## PCIF1 (mRNA (2'-O-methyladenosine-N(6)-)-methyltransferase), Homo sapiens (entries 1 to 210 of 421)

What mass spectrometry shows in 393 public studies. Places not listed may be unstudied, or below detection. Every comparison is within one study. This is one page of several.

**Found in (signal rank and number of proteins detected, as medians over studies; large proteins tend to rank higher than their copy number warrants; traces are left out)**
  cardiac organoids	#1400 of 6600 (1 study)
  LP-1 cells	#1600 of 8100 (1 study)
  OPM-2 cells	#1700 of 8100 (1 study)
  MUTZ-3 cells	#1400 of 4200 (1 study)
  naive T cells	#1600 of 5400 (1 study)
  NALM-6 cells	#2100 of 8100 (1 study)
  memory T cells	#1800 of 5500 (1 study)
  medulloblastoma tumor	#2200 of 8300 (1 study)
  medulloblastoma	#2200 of 7700 (2 studies, 2200 to 2300)
  mammary xenograft tumor (Homo sapiens with Mus musculus)	#2300 of 8100 (1 study)
  cancer cell lines	#2100 of 6600 (1 study)
  CD34+ hematopoietic stem/progenitor cells	#2400 of 7000 (1 study)
  TEX cells	#2300 of 6800 (1 study)
  chronic lymphocytic leukemia cells	#1800 of 3800 (3 studies, 1700 to 2300)
  iPSC-derived midbrain progenitor cells	#2300 of 6700 (1 study)
  PeTa cells	#1800 of 3700 (1 study)
  D283 Med cells	#2800 of 9600 (1 study)
  AML cells	#2300 of 6000 (3 studies, 2200 to 3600)
  iPSC-derived retinal pigment epithelium	#2600 of 7600 (1 study)
  mobilized peripheral blood CD34+ cells	#2800 of 8300 (1 study)
  1321N1 cells	#3200 of 11000 (1 study)
  BT-20 cells	#2700 of 8100 (1 study)
  ventricular zone	#1600 of 2600 (1 study)
  thymus	#1700 of 3100 (1 study)
  peripheral blood leukocytes	#2000 of 4100 (1 study)
  Merkel cell carcinoma xenograft tumor (Homo sapiens with Mus musculus)	#3300 of 11000 (1 study)
  leukemic stem/progenitor cells	#2800 of 7800 (1 study)
  C-28/I2 cells	#2000 of 3800 (1 study)
  WaGa cells (Homo sapiens with Merkel cell polyomavirus)	#2100 of 4200 (1 study)
  conventional CD4+ T cells	#1800 of 3000 (1 study)
  COR-L24 cells	#3000 of 8500 (1 study)
  choroid plexus organoids	#2600 of 6300 (1 study)
  Ramos cells	#2700 of 6700 (2 studies, 1500 to 3900)
  regulatory T cells	#1800 of 3100 (1 study)
  cortical plate	#1700 of 2600 (1 study)
  skin tumor	#2700 of 6500 (1 study)
  lung adenocarcinoma cells	#2800 of 7100 (2 studies, 2100 to 3600)
  epidermis	#1700 of 2600 (1 study)
  AML blasts	#2600 of 5800 (2 studies, 1700 to 3500)
  articular chondrocytes	#2900 of 7200 (1 study)
  CD3+ T cells	#1900 of 3100 (1 study)
  SU.86.86 cells	#3100 of 7900 (1 study)
  vertebra bone marrow	#2600 of 5400 (1 study)
  MKL-1 cells (Homo sapiens with Merkel cell polyomavirus)	#2200 of 3900 (1 study)
  Caco-2 cells	#2600 of 5200 (5 studies, 1900 to 2900)
  lung	#3600 of 9800 (2 studies, 3200 to 4000)
  MOLT-4 cells	#2800 of 6100 (1 study)
  A549 cells (Homo sapiens with Simian adenovirus Y25 with Severe acute respiratory syndrome coronavirus 2)	#2900 of 6400 (1 study)
  PL-21 cells	#2800 of 5700 (1 study)
  SW1463 cells	#3400 of 8600 (1 study)
  iPSC-derived neural cells	#3400 of 8300 (1 study)
  ARPE-19 cells	#3400 of 8300 (1 study)
  Calu-3 cells (Homo sapiens with Severe acute respiratory syndrome coronavirus 2)	#3200 of 7400 (3 studies, 3000 to 3700)
  NCI-H660 cells	#3700 of 9500 (1 study)
  prostate cancer organoids	#3200 of 7100 (1 study)
  LX-2 cells	#3300 of 7300 (2 studies, 2600 to 3900)
  patient-derived glioblastoma cells	#2400 of 4100 (1 study)
  HCCLM3 cells	#2900 of 5800 (1 study)
  VCaP cells	#3200 of 7100 (1 study)
  U937 cells	#3100 of 6400 (3 studies, 2800 to 3800)
  MCF-7 cells	#3100 of 6500 (16 studies, middle half 2400 to 4000)
  Hs 578T cells	#2900 of 5500 (1 study)
  melanoma	#3300 of 7300 (3 studies, 2600 to 4000)
  patient-derived tumoroids	#3200 of 6600 (1 study)
  HL-60 cells	#2900 of 5600 (2 studies, 2200 to 3700)
  neurons	#3000 of 5800 (1 study)
  BT-474 cells	#3100 of 6100 (3 studies, 2500 to 4500)
  KBM-7 cells	#3400 of 7500 (1 study)
  Hep3B2.1-7 cells	#3200 of 6600 (1 study)
  blood neutrophils	#2700 of 4500 (3 studies, 1700 to 2800)
  NB1 cells	#3600 of 8300 (2 studies, 2600 to 4700)
  MFM223 and MDA-MB-231 cells	#3300 of 6900 (1 study)
  induced neurons	#3500 of 7600 (3 studies, 3400 to 6100)
  Ewing sarcoma cells	#3500 of 7300 (1 study)
  Calu-3 cells	#3500 of 7400 (2 studies, 3300 to 3700)
  T cells	#2900 of 5300 (2 studies, 2800 to 3000)
  lung tumor	#3400 of 6800 (2 studies, 2200 to 4500)
  stem cell-derived cardiomyocyte aggregates	#2600 of 4000 (1 study)
  Caco-2 cells (Homo sapiens with Severe acute respiratory syndrome coronavirus 2)	#2900 of 5100 (4 studies, 2200 to 3500)
  OCI-Ly1 cells	#3600 of 7900 (1 study)
  SNU-387 cells	#3300 of 6300 (2 studies, 1800 to 4800)
  ML-2 cells	#3100 of 5800 (1 study)
  MDA-MB-231 cells	#3200 of 6100 (14 studies, middle half 2800 to 3400)
  lymphoma cell lines	#4000 of 9100 (1 study)
  CD4+CCR6+ T cells	#2900 of 5000 (1 study)
  colon organoids	#3600 of 7500 (1 study)
  cervical squamous cell carcinoma cells	#3300 of 6300 (1 study)
  HPAF-II cells	#2900 of 4900 (1 study)
  double-positive cells	#3200 of 5800 (1 study)
  K029A cells	#3400 of 6600 (1 study)
  kidney cortex	#3300 of 6200 (1 study)
  KM12L4a cells	#3200 of 5600 (1 study)
  tonsil	#3000 of 5000 (1 study)
  GAMG cells	#3500 of 7000 (2 studies, 2900 to 4200)
  SaOS-2 cells	#3500 of 7000 (1 study)
  transplanted colon organoids	#3500 of 6700 (1 study)
  U2OS cells	#3700 of 7600 (7 studies, 2200 to 5400)
  SNU-423 cells	#3500 of 6600 (1 study)
  prostate cancer cells	#4200 of 9600 (1 study)
  pancreas	#3100 of 5400 (2 studies, 2900 to 3400)
  NB4 cells	#3000 of 4900 (2 studies, 2400 to 3600)
  iPSC-derived neuronal cells	#3800 of 7600 (1 study)
  A549-hACE2 cells (Homo sapiens with Severe acute respiratory syndrome coronavirus 2)	#3500 of 6700 (1 study)
  A549-hACE2 cells	#3500 of 6700 (1 study)
  trophectoderm-like cells	#4000 of 8600 (1 study)
  colorectal cancer organoids	#3400 of 6300 (2 studies, 2900 to 4000)
  LS180 cells	#4500 of 11000 (1 study)
  pancreatic islets	#3000 of 4700 (3 studies, 2400 to 3400)
  SK-N-BE(2) cells	#3500 of 6600 (2 studies)
  K562 cells	#3700 of 7300 (11 studies, middle half 3200 to 4300)
  peripheral blood leukemia cells	#3300 of 5600 (3 studies, 2900 to 3400)
  MDA-MB-231-LM2 cells	#3300 of 5600 (1 study)
  SK-MEL-28 cells	#4600 of 11000 (1 study)
  cortical organoids	#3100 of 4900 (3 studies, 2500 to 3600)
  HepG2 cells	#4000 of 8000 (10 studies, middle half 3600 to 4400)
  RS4;11 cells	#3400 of 5800 (1 study)
  JeKo-1 cells	#3300 of 5500 (1 study)
  Jurkat cells	#3800 of 7100 (10 studies, middle half 2700 to 4000)
  pancreatic tumor	#4000 of 8200 (2 studies, 3900 to 4100)
  TT cells	#4000 of 8100 (1 study)
  neutrophils	#3200 of 5000 (1 study)
  ME-1 cells	#3400 of 5800 (1 study)
  22Rv1 cells	#3400 of 5900 (2 studies, 3000 to 3900)
  iPSC-derived microglia	#3700 of 6700 (2 studies, 3500 to 3800)
  LM2 cells	#3900 of 7400 (1 study)
  granulosa cells	#3400 of 5700 (1 study)
  NCI-H292 cells	#3500 of 6000 (1 study)
  EA.hy926 cells	#4000 of 7900 (2 studies, 3300 to 4800)
  Ishikawa cells	#3700 of 6800 (1 study)
  HMy2.C1R cells	#4000 of 7700 (1 study)
  MDA-MB-468 cells	#3700 of 6700 (3 studies, 3700 to 4100)
  AMO-1 cells	#3300 of 5300 (1 study)
  peripheral blood mononuclear cells	#3500 of 6100 (4 studies, 1400 to 4300)
  T-ALL cells	#3900 of 7500 (1 study)
  SNU-C5 cells (Homo sapiens with Escherichia coli)	#4400 of 9100 (1 study)
  anterior lens capsule	#3400 of 5500 (1 study)
  BT-549 cells	#4000 of 7500 (1 study)
  LS1034 cells	#4100 of 7900 (1 study)
  A375 cells	#3900 of 7100 (6 studies, 3100 to 5500)
  MM.1S cells	#3800 of 7000 (3 studies, 3700 to 4600)
  KG-1a cells	#3600 of 6000 (1 study)
  HPNE cells	#3200 of 4900 (1 study)
  A673 cells	#3600 of 5900 (2 studies, 3000 to 4200)
  LNCaP cells	#3800 of 6600 (3 studies, 3000 to 5200)
  ovarian tumor	#4000 of 7300 (3 studies, 3700 to 4400)
  cancer-associated fibroblasts	#3800 of 6700 (2 studies, 3200 to 4500)
  A549 cells (Homo sapiens with Influenza A virus)	#4400 of 8800 (2 studies, 4400 to 4500)
  exocrine pancreas	#3900 of 6700 (1 study)
  MIA PaCa-2 cells	#3900 of 6700 (2 studies, 2300 to 5400)
  SNU-C5 cells	#4200 of 8000 (1 study)
  EOL-1 cells	#3600 of 5900 (1 study)
  NCI-H1568 cells	#4000 of 7200 (1 study)
  PC-3 cells	#4100 of 7500 (3 studies, 4100 to 4600)
  LGG275 astrocytoma cells	#3500 of 5300 (1 study)
  cerebral organoids	#3900 of 6800 (3 studies, 1900 to 4200)
  Capan-2 cells	#3300 of 4900 (1 study)
  colon cancer cells	#3700 of 6100 (1 study)
  breast tumor	#3200 of 4600 (1 study)
  colon goblet cells	#3900 of 6800 (1 study)
  MCF7 and T47D cells	#4100 of 7400 (1 study)
  OCI-AML3 cells	#3400 of 5200 (2 studies, 2800 to 4100)
  OECM-1 cells	#3900 of 6700 (1 study)
  Huh7 cells	#4300 of 8200 (5 studies, 4000 to 4700)
  NCI-H2030 cells	#3800 of 6200 (1 study)
  lentoid bodies	#4500 of 8700 (1 study)
  SK-BR-3 cells	#3600 of 5700 (2 studies, 3500 to 3700)
  RKO cells	#3700 of 5900 (1 study)
  SW620 cells	#4100 of 7300 (2 studies, 4000 to 4200)
  pancreatic neuroendocrine neoplasm	#4000 of 7000 (1 study)
  T-REx-293 cells	#3500 of 5200 (1 study)
  SET-2 cells	#3700 of 5900 (1 study)
  iPSC-derived neurons	#4400 of 8200 (2 studies, 4300 to 4500)
  A549 cells	#4200 of 7400 (14 studies, middle half 3700 to 4500)
  BLM cells	#4300 of 7700 (1 study)
  luminal progenitor cells	#3700 of 5800 (1 study)
  placenta barrier model	#4100 of 7000 (1 study)
  AsPC-1 cells	#4000 of 6700 (1 study)
  MV4-11 cells	#4100 of 7000 (4 studies, 3500 to 4600)
  HT-29 cells	#4700 of 9100 (3 studies, 4500 to 4800)
  SH-SY5Y cells	#4400 of 8000 (8 studies, middle half 3900 to 4800)
  SKM-1 cells	#3800 of 6000 (1 study)
  HMC3 cells	#4400 of 8100 (2 studies, 3500 to 5400)
  pelvis bone marrow	#3700 of 5500 (1 study)
  RC-K8 cells	#4400 of 7800 (1 study)
  embryoid bodies	#4200 of 7200 (1 study)
  HFFF-TERT fibroblasts (Homo sapiens with human cytomegalovirus)	#3800 of 5800 (1 study)
  peripheral blood AML blasts	#3700 of 5500 (1 study)
  HEK293T cells	#4300 of 7500 (8 studies, middle half 3900 to 5100)
  SW480 cells	#4400 of 7900 (5 studies, 4100 to 5300)
  iPSC-derived cardiomyocytes	#4000 of 6200 (3 studies, 2900 to 5200)
  JJN-3 cells	#4600 of 8400 (1 study)
  neural progenitor cells	#4100 of 6700 (2 studies, 3500 to 4700)
  KM12SM cells	#4100 of 6700 (1 study)
  A549 cells (Homo sapiens with Influenza B virus)	#3700 of 5300 (1 study)
  SW1990 cells	#4200 of 7000 (1 study)
  T47D cells	#3800 of 5700 (2 studies, 3600 to 4100)
  OE33 cells	#3700 of 5500 (1 study)
  MOLM-13 cells	#4400 of 7600 (2 studies, 3600 to 5300)
  SUM159PT cells	#3800 of 5600 (1 study)
  bone marrow plasma cells	#3900 of 5900 (1 study)
  HT-1080 cells	#4700 of 8500 (2 studies)
  KCNR cells	#4800 of 8700 (1 study)
  cultured cancer cells	#4700 of 8300 (1 study)
  foreskin fibroblasts	#4400 of 7200 (1 study)
  HAP1 cells	#4400 of 7200 (5 studies, 3100 to 4800)
  NCI-H929 cells	#4700 of 8500 (1 study)
  THP-1 cells	#4000 of 6100 (3 studies, 3000 to 4200)
  SK-MEL-2 cells	#4600 of 8000 (1 study)
  brain	#4100 of 6300 (1 study)
  H441 cells	#4500 of 7700 (2 studies, 4400 to 4700)